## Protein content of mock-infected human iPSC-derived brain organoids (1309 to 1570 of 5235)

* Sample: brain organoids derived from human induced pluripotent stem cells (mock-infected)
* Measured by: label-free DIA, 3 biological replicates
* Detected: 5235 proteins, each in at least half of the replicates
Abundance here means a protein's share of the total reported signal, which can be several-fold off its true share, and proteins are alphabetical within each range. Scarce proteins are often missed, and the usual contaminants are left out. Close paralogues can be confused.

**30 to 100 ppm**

| Gene name | Protein name |
| --- | --- |
| ABHD10 | Palmitoyl-protein thioesterase ABHD10, mitochondrial |
| ACAA2 | 3-ketoacyl-CoA thiolase, mitochondrial |
| ACADVL | Very long-chain specific acyl-CoA dehydrogenase, mitochondrial |
| ACOX1 | Peroxisomal acyl-coenzyme A oxidase 1 |
| ACYP1 | Acylphosphatase-1 |
| ADAR | Double-stranded RNA-specific adenosine deaminase |
| ADD2 | Beta-adducin |
| AFG3L2 | Mitochondrial inner membrane m-AAA protease component AFG3L2 |
| AGPAT1 | 1-acyl-sn-glycerol-3-phosphate acyltransferase alpha |
| AIFM1 | Apoptosis-inducing factor 1, mitochondrial |
| AK3 | GTP:AMP phosphotransferase AK3, mitochondrial |
| APCDD1 | Protein APCDD1 |
| ARGLU1 | Arginine and glutamate-rich protein 1 |
| ARIH1 | E3 ubiquitin-protein ligase ARIH1 |
| ARL2 | ADP-ribosylation factor-like protein 2 |
| ASAH1 | Acid ceramidase |
| ASMTL | Probable bifunctional dTTP/UTP pyrophosphatase/methyltransferase protein |
| ATP1A3 | Sodium/potassium-transporting ATPase subunit alpha-3 |
| ATP5MJ | ATP synthase F(0) complex subunit j, mitochondrial |
| ATP5MK | ATP synthase F(0) complex subunit k, mitochondrial |
| ATP6V1G2 | V-type proton ATPase subunit G 2 |
| ATP6V1H | V-type proton ATPase subunit H |
| BLVRA | Biliverdin reductase A |
| BTAF1 | TATA-binding protein-associated factor 172 |
| C11orf54 | Ester hydrolase C11orf54 |
| CAB39 | Calcium-binding protein 39 |
| CACNA2D1 | Voltage-dependent calcium channel subunit alpha-2/delta-1 |
| CAD | Multifunctional protein CAD |
| CADM1 | Cell adhesion molecule 1 |
| CADM4 | Cell adhesion molecule 4 |
| CADPS | Calcium-dependent secretion activator 1 |
| CCDC47 | PAT complex subunit CCDC47 |
| CCDC88A | Girdin |
| CCS | Copper chaperone for superoxide dismutase |
| CD2BP2 | CD2 antigen cytoplasmic tail-binding protein 2 |
| CDK14 | Cyclin-dependent kinase 14 |
| CDK5RAP3 | CDK5 regulatory subunit-associated protein 3 |
| CEP170 | Centrosomal protein of 170 kDa |
| CHAMP1 | Chromosome alignment-maintaining phosphoprotein 1 |
| CHMP1A | Charged multivesicular body protein 1a |
| CHMP2A | Charged multivesicular body protein 2a |
| CIAPIN1 | Anamorsin |
| CISD1 | CDGSH iron-sulfur domain-containing protein 1 |
| CLNS1A | Methylosome subunit pICln |
| CLPP | ATP-dependent Clp protease proteolytic subunit, mitochondrial |
| CNP | 2',3'-cyclic-nucleotide 3'-phosphodiesterase |
| COMMD4 | COMM domain-containing protein 4 |
| COPS4 | COP9 signalosome complex subunit 4 |
| COPS6 | COP9 signalosome complex subunit 6 |
| CPSF2 | Cleavage and polyadenylation specificity factor subunit 2 |
| CPSF3 | Cleavage and polyadenylation specificity factor subunit 3 |
| CPSF7 | Cleavage and polyadenylation specificity factor subunit 7 |
| CRK | Adapter molecule crk |
| CRYZL1 | Quinone oxidoreductase-like protein 1 |
| CSDE1 | Cold shock domain-containing protein E1 |
| CSK | Tyrosine-protein kinase CSK |
| CSNK2B | Casein kinase II subunit beta |
| CTPS1 | CTP synthase 1 |
| CTSC | Dipeptidyl peptidase 1 |
| CTTN | Src substrate cortactin |
| CYRIA | CYFIP-related Rac1 interactor A |
| DAB2IP | Disabled homolog 2-interacting protein |
| DAG1 | Dystroglycan 1 |
| DDX46 | Probable ATP-dependent RNA helicase DDX46 |
| DENR | Density-regulated protein |
| DHX57 | Putative ATP-dependent RNA helicase DHX57 |
| DIDO1 | Death-inducer obliterator 1 |
| DLAT | Dihydrolipoyllysine-residue acetyltransferase component of pyruvate dehydrogenase complex, mitochondrial |
| DTYMK | Thymidylate kinase |
| DYNLL1 | Dynein light chain 1, cytoplasmic |
| DYNLRB1 | Dynein light chain roadblock-type 1 |
| DYRK1A | Dual specificity tyrosine-phosphorylation-regulated kinase 1A |
| EEF1E1 | Eukaryotic translation elongation factor 1 epsilon-1 |
| EIF2AK2 | Interferon-induced, double-stranded RNA-activated protein kinase |
| EIF2S2 | Eukaryotic translation initiation factor 2 subunit 2 |
| EIF3F | Eukaryotic translation initiation factor 3 subunit F |
| EIF3K | Eukaryotic translation initiation factor 3 subunit K |
| EIF3L | Eukaryotic translation initiation factor 3 subunit L |
| EIF3M | Eukaryotic translation initiation factor 3 subunit M |
| EMC6 | ER membrane protein complex subunit 6 |
| ENY2 | Transcription and mRNA export factor ENY2 |
| EXOC3 | Exocyst complex component 3 |
| EXOSC7 | Exosome complex component RRP42 |
| FARSA | Phenylalanine--tRNA ligase alpha subunit |
| FIS1 | Mitochondrial fission 1 protein |
| FKBP2 | Peptidyl-prolyl cis-trans isomerase FKBP2 |
| FKBP9 | Peptidyl-prolyl cis-trans isomerase FKBP9 |
| FN3K | Fructosamine-3-kinase |
| G6PD | Glucose-6-phosphate 1-dehydrogenase |
| GALC | Galactocerebrosidase |
| GALM | Galactose mutarotase |
| GBA1 | Lysosomal acid glucosylceramidase |
| GNAI1 | Guanine nucleotide-binding protein G(i) subunit alpha-1 |
| GNAQ | Guanine nucleotide-binding protein G(q) subunit alpha |
| GNPDA2 | Glucosamine-6-phosphate deaminase 2 |
| GPD2 | Glycerol-3-phosphate dehydrogenase, mitochondrial |
| GPM6A | Neuronal membrane glycoprotein M6-a |
| GPM6B | Neuronal membrane glycoprotein M6-b |
| GPS1 | COP9 signalosome complex subunit 1 |
| GPX7 | Glutathione peroxidase 7 |
| GRB2 | Growth factor receptor-bound protein 2 |
| GRIPAP1 | GRIP1-associated protein 1 |
| GSK3B | Glycogen synthase kinase-3 beta |
| GSTA4 | Glutathione S-transferase A4 |
| GSTO1 | Glutathione S-transferase omega-1 |
| HDGFL2 | Hepatoma-derived growth factor-related protein 2 |
| HDGFL3 | Hepatoma-derived growth factor-related protein 3 |
| HDLBP | Vigilin |
| HPRT1 | Hypoxanthine-guanine phosphoribosyltransferase |
| IARS2 | Isoleucine--tRNA ligase, mitochondrial |
| IMPA1 | Inositol monophosphatase 1 |
| ITGB1 | Integrin beta-1 |
| KDM1A | Lysine-specific histone demethylase 1A |
| KIFBP | KIF-binding protein |
| KLC4 | Kinesin light chain 4 |
| KPNA3 | Importin subunit alpha-4 |
| LDLR | Low-density lipoprotein receptor |
| LEMD2 | LEM domain-containing protein 2 |
| LMAN1 | Protein ERGIC-53 |
| LYPLA1 | Acyl-protein thioesterase 1 |
| LZTFL1 | Leucine zipper transcription factor-like protein 1 |
| MACF1 | Microtubule-actin cross-linking factor 1, isoforms 1/2/3/4/5 |
| MAP1S | Microtubule-associated protein 1S |
| MAP2K4 | Dual specificity mitogen-activated protein kinase kinase 4 |
| MAP6 | Microtubule-associated protein 6 |
| MAPK14 | Mitogen-activated protein kinase 14 |
| MAPRE3 | Microtubule-associated protein RP/EB family member 3 |
| MCM2 | DNA replication licensing factor MCM2 |
| MCM4 | DNA replication licensing factor MCM4 |
| MCM5 | DNA replication licensing factor MCM5 |
| MOGS | Mannosyl-oligosaccharide glucosidase |
| MSTO1 | Protein misato homolog 1 |
| MTDH | Protein LYRIC |
| MYO6 | Unconventional myosin-VI |
| NAMPT | Nicotinamide phosphoribosyltransferase |
| NBEA | Neurobeachin |
| NDUFA13 | NADH dehydrogenase [ubiquinone] 1 alpha subcomplex subunit 13 |
| NDUFA9 | NADH dehydrogenase [ubiquinone] 1 alpha subcomplex subunit 9, mitochondrial |
| NDUFS3 | NADH dehydrogenase [ubiquinone] iron-sulfur protein 3, mitochondrial |
| NDUFS7 | NADH dehydrogenase [ubiquinone] iron-sulfur protein 7, mitochondrial |
| NDUFV1 | NADH dehydrogenase [ubiquinone] flavoprotein 1, mitochondrial |
| NDUFV2 | NADH dehydrogenase [ubiquinone] flavoprotein 2, mitochondrial |
| NECAP1 | Adaptin ear-binding coat-associated protein 1 |
| NIT2 | Omega-amidase NIT2 |
| NOP58 | Nucleolar protein 58 |
| NTPCR | Cancer-related nucleoside-triphosphatase |
| NUDT16L1 | Tudor-interacting repair regulator protein |
| NUP153 | Nuclear pore complex protein Nup153 |
| OAT | Ornithine aminotransferase, mitochondrial |
| OCIAD1 | OCIA domain-containing protein 1 |
| OXSR1 | Serine/threonine-protein kinase OSR1 |
| PALS2 | Protein PALS2 |
| PBDC1 | Protein PBDC1 |
| PBXIP1 | Pre-B-cell leukemia transcription factor-interacting protein 1 |
| PDCD4 | Programmed cell death protein 4 |
| PDK3 | [Pyruvate dehydrogenase (acetyl-transferring)] kinase isozyme 3, mitochondrial |
| PDS5B | Sister chromatid cohesion protein PDS5 homolog B |
| PELP1 | Proline-, glutamic acid- and leucine-rich protein 1 |
| PFDN1 | Prefoldin subunit 1 |
| PFDN5 | Prefoldin subunit 5 |
| PGAM5 | Serine/threonine-protein phosphatase PGAM5, mitochondrial |
| PGM1 | Phosphoglucomutase-1 |
| PGM5 | Phosphoglucomutase-like protein 5 |
| PHF5A | PHD finger-like domain-containing protein 5A |
| PHF6 | PHD finger protein 6 |
| PLBD2 | Putative phospholipase B-like 2 |
| PLCG1 | 1-phosphatidylinositol 4,5-bisphosphate phosphodiesterase gamma-1 |
| PLPBP | Pyridoxal phosphate homeostasis protein |
| PLXNB2 | Plexin-B2 |
| POLD2 | DNA polymerase delta subunit 2 |
| POLR2B | DNA-directed RNA polymerase II subunit RPB2 |
| PPP1CC | Serine/threonine-protein phosphatase PP1-gamma catalytic subunit |
| PPP1R7 | Protein phosphatase 1 regulatory subunit 7 |
| PPP2R2A | Serine/threonine-protein phosphatase 2A 55 kDa regulatory subunit B alpha isoform |
| PPP2R5D | Serine/threonine-protein phosphatase 2A 56 kDa regulatory subunit delta isoform |
| PPP5C | Serine/threonine-protein phosphatase 5 |
| PREP | Prolyl endopeptidase |
| PRKAG1 | 5'-AMP-activated protein kinase subunit gamma-1 |
| PRKAR2B | cAMP-dependent protein kinase type II-beta regulatory subunit |
| PSMF1 | Proteasome inhibitor PI31 subunit |
| PTPRF | Receptor-type tyrosine-protein phosphatase F |
| QARS1 | Glutamine--tRNA ligase |
| RAB5B | Ras-related protein Rab-5B |
| RALA | Ras-related protein Ral-A |
| RAP1B | Ras-related protein Rap-1b |
| RBM12B | RNA-binding protein 12B |
| RBM15B | Putative RNA-binding protein 15B |
| RBP1 | Retinol-binding protein 1 |
| RCN2 | Reticulocalbin-2 |
| RECQL | ATP-dependent DNA helicase Q1 |
| RER1 | Protein RER1 |
| RPL37A | Large ribosomal subunit protein eL43 |
| RPRD1B | Regulation of nuclear pre-mRNA domain-containing protein 1B |
| RPS6KA3 | Ribosomal protein S6 kinase alpha-3 |
| SART3 | Spliceosome associated factor 3, U4/U6 recycling protein |
| SBF1 | Myotubularin-related protein 5 |
| SCFD1 | Sec1 family domain-containing protein 1 |
| SDCBP | Syntenin-1 |
| SDHB | Succinate dehydrogenase [ubiquinone] iron-sulfur subunit, mitochondrial |
| SEC24C | Protein transport protein Sec24C |
| SELENOH | Selenoprotein H |
| SEPHS1 | Selenide, water dikinase 1 |
| SF3B4 | Splicing factor 3B subunit 4 |
| SKP1 | S-phase kinase-associated protein 1 |
| SLC25A53 | Solute carrier family 25 member 53 |
| SMARCA4 | SWI/SNF-related matrix-associated actin-dependent regulator of chromatin subfamily A member 4 |
| SMARCA5 | SWI/SNF-related matrix-associated actin-dependent regulator of chromatin subfamily A member 5 |
| SMC4 | Structural maintenance of chromosomes protein 4 |
| SNX3 | Sorting nexin-3 |
| SPARC | SPARC |
| SQLE | Squalene monooxygenase |
| SRGAP3 | SLIT-ROBO Rho GTPase-activating protein 3 |
| SRP68 | Signal recognition particle subunit SRP68 |
| SSR1 | Translocon-associated protein subunit alpha |
| STK39 | STE20/SPS1-related proline-alanine-rich protein kinase |
| STRN4 | Striatin-4 |
| STT3B | Dolichyl-diphosphooligosaccharide--protein glycosyltransferase subunit STT3B |
| STX12 | Syntaxin-12 |
| STXBP1 | Syntaxin-binding protein 1 |
| SVIL | Supervillin |
| SZRD1 | SUZ RNA-binding domain-containing |
| TASOR | Protein TASOR |
| TBC1D24 | TBC1 domain family member 24 |
| TBCA | Tubulin-specific chaperone A |
| TCOF1 | Treacle protein |
| TECR | Very-long-chain enoyl-CoA reductase |
| TENM4 | Teneurin-4 |
| TFAM | Transcription factor A, mitochondrial |
| TIAL1 | Nucleolysin TIAR |
| TIPRL | TIP41-like protein |
| TM9SF3 | Transmembrane 9 superfamily member 3 |
| TMED2 | Transmembrane emp24 domain-containing protein 2 |
| TMED4 | Transmembrane emp24 domain-containing protein 4 |
| TMEM35A | Novel acetylcholine receptor chaperone |
| TMEM97 | Sigma intracellular receptor 2 |
| TNPO3 | Transportin-3 |
| TPPP | Tubulin polymerization-promoting protein |
| TPPP3 | Tubulin polymerization-promoting protein family member 3 |
| TRIQK | Triple QxxK/R motif-containing protein |
| TSPYL1 | Testis-specific Y-encoded-like protein 1 |
| TTYH3 | Protein tweety homolog 3 |
| TXNDC5 | Thioredoxin domain-containing protein 5 |
| TYMS | Thymidylate synthase |
| U2SURP | U2 snRNP-associated SURP motif-containing protein |
| UBE2D1 | Ubiquitin-conjugating enzyme E2 D1 |
| UBE2O | (E3-independent) E2 ubiquitin-conjugating enzyme |
| UBQLN4 | Ubiquilin-4 |
| UFM1 | Ubiquitin-fold modifier 1 |
| UQCRFS1 | Cytochrome b-c1 complex subunit Rieske, mitochondrial |
| USO1 | General vesicular transport factor p115 |
| USP7 | Ubiquitin carboxyl-terminal hydrolase 7 |
| VKORC1 | Vitamin K epoxide reductase complex subunit 1 |
| VPS26A | Vacuolar protein sorting-associated protein 26A |
| VPS4A | Vacuolar protein sorting-associated protein 4A |
| WARS1 | Tryptophan--tRNA ligase, cytoplasmic |
| WASHC5 | WASH complex subunit 5 |
| WBP11 | WW domain-binding protein 11 |
| XRN1 | 5'-3' exoribonuclease 1 |
| YARS1 | Tyrosine--tRNA ligase, cytoplasmic |
| YKT6 | Synaptobrevin homolog YKT6 |
| ZNF207 | BUB3-interacting and GLEBS motif-containing protein ZNF207 |
| ZPR1 | Zinc finger protein ZPR1 |